# PPIP5K1, Inositol hexakisphosphate and diphosphoinositol-pentakisphosphate kinase 1 in Homo sapiens

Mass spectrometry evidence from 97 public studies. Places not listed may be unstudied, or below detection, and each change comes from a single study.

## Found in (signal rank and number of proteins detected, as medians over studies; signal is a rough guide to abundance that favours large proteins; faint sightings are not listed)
- skin-derived mast cells — rank 960 of 4100 (1 study)
- Hs 578T cells — rank 2100 of 5500 (1 study)
- U-87 MG cells — rank 1500 of 2500 (1 study)
- iPSC-derived neurons — rank 2700 of 7500 (2 studies, 950 to 4400)
- MV4-11 cells — rank 2900 of 8100 (2 studies, 1400 to 4400)
- H4 neuroglioma cells — rank 2200 of 3500 (1 study)
- intestinal epithelial cell monolayers — rank 2800 of 5500 (1 study)
- bronchial epithelial cells — rank 2400 of 3700 (1 study)
- D283 Med cells — rank 3900 of 9600 (1 study)
- NB1 cells — rank 3800 of 8300 (2 studies, 3300 to 4300)
- prefrontal cortex — rank 4000 of 8500 (1 study)
- PSN1 cells — rank 4100 of 8900 (1 study)
- T47D cells — rank 3300 of 5600 (3 studies, 2800 to 3800)
- KCNR cells — rank 4200 of 8700 (1 study)
- induced neurons — rank 3800 of 7000 (2 studies, 3100 to 4400)
- heart left ventricle — rank 3400 of 5500 (1 study)
- SEM cells — rank 4100 of 8100 (1 study)
- HT-29 cells — rank 4500 of 9400 (2 studies, 4300 to 4600)
- lymphoma cell lines — rank 4500 of 9100 (1 study)
- SK-BR-3 cells — rank 3500 of 5600 (1 study)
- KBM-7 cells — rank 4100 of 7500 (1 study)
- NCI-H929 cells — rank 4400 of 8500 (1 study)
- dentate gyrus — rank 3300 of 4900 (1 study)
- MCF10A cells — rank 4100 of 7200 (3 studies, 3600 to 5500)
- HFFF-TERT fibroblasts (Homo sapiens with human cytomegalovirus) — rank 4100 of 7300 (1 study)
- white matter — rank 4000 of 6900 (1 study)
- CA1 region of hippocampus — rank 3600 of 5300 (1 study)
- enteroids — rank 3900 of 6300 (1 study)
- HaCaT cells — rank 4300 of 7700 (2 studies, 3800 to 4800)
- HaCaT cells (Homo sapiens with Human alphaherpesvirus 1) — rank 3800 of 5800 (1 study)
- SCaBER cells — rank 3700 of 5400 (1 study)
- HFFF-TERT fibroblasts (Homo sapiens with Human betaherpesvirus 5) — rank 4500 of 7800 (1 study)
- MAST109 cells — rank 4800 of 8700 (1 study)
- A2780 cells — rank 4500 of 7300 (1 study)
- jejunal enterocytes — rank 4100 of 6200 (1 study)
- Huh7 cells — rank 5500 of 11000 (1 study)
- LNCaP cells — rank 5000 of 8800 (1 study)
- HepG2 cells — rank 4800 of 8100 (2 studies, 3200 to 6400)
- cancer cell lines — rank 4600 of 7300 (1 study)
- NCI-H660 cells — rank 5200 of 9500 (1 study)
- pancreatic cancer cells — rank 4300 of 6300 (1 study)
- SH-SY5Y cells — rank 5100 of 9000 (4 studies, 4200 to 6300)
- HMy2.C1R cells — rank 4800 of 7700 (1 study)
- K029A cells — rank 4500 of 6600 (1 study)
- HEK293 cells — rank 5000 of 8200 (3 studies, 4900 to 5300)
- mesenchymal stem cells — rank 4800 of 7500 (1 study)
- DLD-1 cells — rank 5200 of 8900 (3 studies, 4500 to 5500)
- Jurkat cells — rank 5100 of 8400 (2 studies)
- THP-1 macrophages (Homo sapiens with Vaccinia virus) — rank 4700 of 7200 (1 study)
- LS1034 cells — rank 5000 of 7900 (1 study)
- KM12C cells — rank 4600 of 6800 (1 study)
- U2OS cells — rank 5400 of 9300 (2 studies, 4900 to 5900)
- Mast97 cells — rank 5200 of 8700 (1 study)
- urothelial cells — rank 4800 of 7500 (1 study)
- PC-3 cells — rank 5300 of 9000 (1 study)
- THP-1 macrophages — rank 4800 of 7100 (1 study)
- urothelial cells (Homo sapiens with BK polyomavirus) — rank 5000 of 7500 (1 study)
- LS180 cells — rank 6000 of 11000 (1 study)
- pancreatic islets — rank 4800 of 6900 (1 study)
- RC-K8 cells — rank 5100 of 7800 (1 study)
- fibroblasts — rank 5000 of 7300 (1 study)
- fibroblasts (Homo sapiens with Murine respirovirus) — rank 5000 of 7300 (1 study)
- prostate cancer cells — rank 5400 of 8400 (2 studies, 4500 to 6300)
- MM.1S cells — rank 5400 of 8300 (1 study)
- PANC-1 cells — rank 5400 of 8500 (2 studies, 5300 to 5600)
- HCT116 cells — rank 6200 of 11000 (1 study)
- BE(2)-C cells — rank 5100 of 7400 (1 study)
- induced pluripotent stem cells — rank 5300 of 7800 (1 study)
- SNU-C5 cells — rank 5400 of 8000 (1 study)
- SNU-C5 cells (Homo sapiens with Escherichia coli) — rank 5800 of 9100 (1 study)
- SW1463 cells — rank 5600 of 8600 (1 study)
- JJN-3 cells — rank 5600 of 8400 (1 study)
- MDA-MB-468 cells — rank 6400 of 11000 (1 study)
- T-REx-293 cells — rank 5900 of 8900 (1 study)
- HEK293 Flp-In cells — rank 5800 of 8400 (1 study)
- MDA-MB-231 cells — rank 6400 of 9300 (3 studies, 2800 to 6400)
- SK-MEL-28 cells — rank 7100 of 11000 (1 study)

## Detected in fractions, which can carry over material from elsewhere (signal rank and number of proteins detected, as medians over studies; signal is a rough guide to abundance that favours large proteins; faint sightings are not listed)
- MCF-12F cells, mitochondria — rank 170 of 2100 (1 study)
- angular gyrus, sarkosyl-insoluble fraction — rank 2200 of 7500 (1 study)

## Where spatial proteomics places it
- cytoplasm — liver

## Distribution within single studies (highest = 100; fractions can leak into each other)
- HCC70 cells 100, HCC1937 cells 84, HCC1569 cells 82, SK-BR-3 cells 73, down to BT-549 cells 48
- T47D cells 100, BT-20 cells 60, HCC1419 cells 50, SUM149PT cells 44, down to HCC1143 cells 33
- MDA-MB-453 cells 100, SUM185PE cells 93, HCC1937 cells 60, HCC1599 cells 59, down to BT-549 cells 33

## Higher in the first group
- human HEK293T cells; chronic heat stress 39 °C for 4 days vs 37 °C, Hsp90β knockout: 1.6-fold (n=3)
- human hiPSC-derived Ngn2-induced neurons vs human hiPSCs; Ngn2-induced neurons (18 days) vs hiPSCs: 7.5-fold (n=2)
- H9 human embryonic stem cells differentiating into induced neurons by NGN2 induction; day 4 vs day 0 of neuronal differentiation: 1.4-fold (n=2)
- H9 human embryonic stem cells differentiating into induced neurons by NGN2 induction; day 6 vs day 0 of neuronal differentiation: 1.7-fold (n=2)
- H9 human embryonic stem cells differentiating into induced neurons by NGN2 induction; day 8 vs day 0 of neuronal differentiation: 1.9-fold (n=2)
- H9 human embryonic stem cells differentiating into induced neurons by NGN2 induction; day 10 vs day 0 of neuronal differentiation: 2.2-fold (n=2)
- H9 human embryonic stem cells differentiating into induced neurons by NGN2 induction; day 12 vs day 0 of neuronal differentiation: 2.6-fold (n=2)
- human iPSC-derived cells carrying doxycycline-inducible NGN2, cultured feeder-free; day 7 of neuronal induction vs undifferentiated iPSCs: 3.7-fold (n=3)
- human iPSC-derived cells carrying doxycycline-inducible NGN2, cultured feeder-free; day 14 of neuronal induction vs undifferentiated iPSCs: 4.3-fold (n=3)
- human KOLF2.1J iPSCs differentiated into neurons in culture; day 3 of neuronal differentiation vs undifferentiated iPSCs: 1.7-fold (n=5)
- human KOLF2.1J iPSCs differentiated into neurons in culture; day 7 of neuronal differentiation vs undifferentiated iPSCs: 5.2-fold (n=5)
- human KOLF2.1J iPSCs differentiated into neurons in culture; day 10 of neuronal differentiation vs undifferentiated iPSCs: 4.8-fold (n=5)
- human KOLF2.1J iPSCs differentiated into neurons in culture; day 14 of neuronal differentiation vs undifferentiated iPSCs: 6.5-fold (n=5); this study has 2 more such comparisons
- pancreatic cells differentiated in vitro from human embryonic stem cell line HUES8; day 59 duct-like organoids vs day 13 pancreatic progenitors: 2.5-fold (n=3)
- in vitro differentiated human SGBS adipocytes; rosiglitazone vs DMSO (4 days): 1.9-fold (n=4)
- in vitro differentiated human SGBS adipocytes; 10 µM TBBPA vs DMSO (4 days): 1.5-fold (n=4)
- in vitro differentiated human SGBS adipocytes; rosiglitazone vs DMSO (8 days): 2.2-fold (n=3)
- in vitro differentiated human SGBS adipocytes; 10 µM TBBPS vs DMSO (8 days): 1.6-fold (n=4); this study has 2 more such comparisons
- human SH-SY5Y neuroblastoma cells; differentiation for 10 days vs undifferentiated, wild type: 1.6-fold (n=3)

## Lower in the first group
- human HCT-116 colon cancer cells; CB093 (24 h) vs DMSO: 1.6-fold (n=4)
- human HepG2 hepatoma cells; diclofenac vs DMSO vehicle: 1.8-fold (n=3)
- proliferative early-passage human IMR90 lung fibroblasts; DMAG-17 (3 days) vs untreated: 2-fold (n=3)
- day-12 induced neurons derived from human H9 embryonic stem cells; Torin vs untreated, in quintuple ER-phagy receptor knockout: 1.3-fold (n=3)
- human K029A melanoma cells; chronic BRAF-inhibitor resistant vs parental, both DMSO-treated: 1.7-fold (n=3)
- human LNCaP prostate cancer cells vs human RWPE-1 benign prostate epithelial cells; LNCaP prostate cancer cells vs benign RWPE-1 cells, both in MEM: 1.6-fold (n=3)
- human MCF7 breast cancer cells; tamoxifen-resistant (TAMR) vs parental, both serum-starved and unstimulated: 1.7-fold (n=3)
- human PaTu-8902 pancreatic cancer cells; 500 nM brequinar (7 days) vs DMSO: 1.3-fold (n=3)

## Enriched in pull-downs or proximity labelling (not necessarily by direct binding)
- BioID proximity-labelled proteins from human T-REx HEK293 cells; NS2A BioID vs negative control: 8.5-fold (n=3)

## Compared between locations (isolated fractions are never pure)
- Homo sapiens CD4+ T cells; nucleus vs cytosol, resting cells: 3.8-fold lower (n=3)
- Homo sapiens CD4+ T cells; membrane/organelle fraction vs cytosol, resting cells: 3.8-fold lower (n=3)
- Homo sapiens; cultured fibroblasts vs cultured keratinocytes: quantified only in keratinocytes (n=5)

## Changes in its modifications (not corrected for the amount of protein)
- S1073 phosphorylation (Q6PFW1): human HaCaT cells; 10% serum (10 min) vs untreated: 3-fold higher (n=4)
- S1073 phosphorylation (Q6PFW1): human PANC-1 pancreatic carcinoma cells; vvDD-IL2 vaccinia virus infection vs mock: 1.5-fold lower (n=4)
- S1152 phosphorylation (Q6PFW1): human MIA PaCa-2 pancreatic cancer cells; MRTX1257 (24 h) vs DMSO: 1.6-fold higher (n=4)
- S1152 phosphorylation (Q6PFW1): human OVCAR5 ovarian cancer cells; cisplatin for 24 h vs untreated, V5-CT45 cells: 3-fold lower (n=4)
- S1152 phosphorylation (Q6PFW1): human RPE1 epithelial cells; DYRK1B-SFB overexpression (doxycycline, 36 h) vs DYRK1B control line: 1.4-fold higher (n=2)
- S1152 phosphorylation (Q6PFW1): human RPE-1 retinal pigment epithelial cells; DYRK1A(WT)-SFB overexpression vs parental: 1.4-fold higher (n=4)
- S1152 phosphorylation (Q6PFW1): human RPE-1 retinal pigment epithelial cells; kinase-dead DYRK1A(K188R)-SFB vs wild-type DYRK1A-SFB overexpression: 1.4-fold lower (n=4)
- S1152 phosphorylation (Q6PFW1): human pluripotent stem cells differentiating into cerebral organoids; 8 days vs 0 min of differentiation: 1.5-fold higher (n=4)
- S944 phosphorylation (Q6PFW1): human ACHN kidney cancer cells with RICTOR shRNA vs human ACHN kidney cancer cells with scrambled shRNA; RICTOR shRNA vs scrambled shRNA, both not irradiated: 2-fold lower (n=4)
- S944 phosphorylation (Q6PFW1): human NCI-H358 lung cancer cells; MRTX1257 (24 h) vs DMSO: 1.4-fold higher (n=4)
- S944 phosphorylation (Q6PFW1): human PANC-1 pancreatic carcinoma cells; vvDD-IL2 vaccinia virus infection vs mock: 1.3-fold lower (n=4)
- S944 phosphorylation (Q6PFW1): differentiated human SGBS adipocytes at day 12; 2 µM rosiglitazone vs solvent control: 8.3-fold higher (n=4)
- S964 phosphorylation (Q6PFW1): human ML-1 cells; 10% serum (10 min) vs untreated: 1.7-fold lower (n=4)
- S964 phosphorylation (Q6PFW1): human skin-derived mast cells cultured from skin; SCF (30 min) vs untreated: 2.4-fold lower (n=3)
- S964 phosphorylation (Q6PFW1): human skin-derived mast cells cultured from foreskin tissue; SCF (30 min) vs untreated: 2.4-fold lower (n=3)
- S964 phosphorylation (Q6PFW1): human SU-DHL-4 cells; additional 10% serum (10 min) vs untreated: 3.8-fold higher (n=4)
- S987 phosphorylation (Q6PFW1): human BT-474 cells; 10% serum (10 min) vs untreated: 1.6-fold lower (n=4)
- S987 phosphorylation (Q6PFW1): human HCT116 cells; Salmonella infection (2 h) vs uninfected: 2-fold higher (n=3)
- S987 phosphorylation (Q6PFW1): human PANC-1 pancreatic carcinoma cells; vvDD-IL2 vaccinia virus infection vs mock: 1.4-fold lower (n=4)
- S987 phosphorylation (Q6PFW1): human SW-480 colorectal adenocarcinoma cells; LB-100 (4 µM, 12 h) vs untreated: 1.7-fold higher (n=4)